MMP0181 – DUF4352 domain-containing protein in Methanococcus maripaludis

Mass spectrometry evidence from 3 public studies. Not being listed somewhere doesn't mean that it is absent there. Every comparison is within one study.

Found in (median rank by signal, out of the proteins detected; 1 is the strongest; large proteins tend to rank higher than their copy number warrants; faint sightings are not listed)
cultured cells (Methanococcus maripaludis with Desulfovibrio vulgaris) | #600 of 3000 (1 study)
cultured cells | #440 of 730 (3 studies, 420 to 470)

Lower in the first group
syntrophic coculture of Methanococcus maripaludis and Desulfovibrio vulgaris; HR2 coculture sample 1000 vs ancestral coculture: 5.6x (n=5)